== Sus scrofa ITLN2, Intelectin 2 ==

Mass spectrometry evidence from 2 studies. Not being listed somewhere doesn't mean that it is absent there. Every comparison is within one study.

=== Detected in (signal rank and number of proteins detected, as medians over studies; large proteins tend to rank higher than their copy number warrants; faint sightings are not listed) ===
- ileum [#73 of 3300 (1 study)]
- cecum [#150 of 3500 (1 study)]
- proximal colon [#230 of 3500 (1 study)]
- jejunum [#410 of 3500 (1 study)]
- duodenum [#680 of 3500 (1 study)]
- distal colon [#1400 of 3200 (1 study)]

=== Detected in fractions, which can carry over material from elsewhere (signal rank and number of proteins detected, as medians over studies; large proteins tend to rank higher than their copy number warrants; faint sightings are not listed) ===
- small intestine, decellularized extracellular matrix [#160 of 730 (1 study)]